## FUBP3 protein (FUBP3) in Bos taurus [A6QP83]

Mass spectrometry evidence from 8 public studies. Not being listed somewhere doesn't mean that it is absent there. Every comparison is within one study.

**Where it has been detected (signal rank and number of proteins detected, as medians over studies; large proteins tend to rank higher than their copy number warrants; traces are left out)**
- granulosa cells; rank 1100 of 4100 (1 study)
- MDBK cells; rank 1200 of 3100 (1 study)
- MDBK cells (Bos taurus with Caprine alphaherpesvirus 1); rank 1300 of 3100 (1 study)
- testis; rank 1500 of 4400 (1 study)
- rumen epithelium; rank 1500 of 3000 (1 study)
- anterior pituitary; rank 2100 of 3800 (1 study)
- kidney; rank 2600 of 5200 (1 study)
- arcuate nucleus; rank 2500 of 4300 (1 study)

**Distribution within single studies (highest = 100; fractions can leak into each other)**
- endometrium decellularized extracellular matrix 100, oviduct decellularized extracellular matrix 53, ovarian medulla decellularized extracellular matrix 19

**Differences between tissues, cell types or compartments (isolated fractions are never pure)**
- endometrium vs oviduct — Bos taurus decellularized extracellular matrix — 1.9x higher (n=10)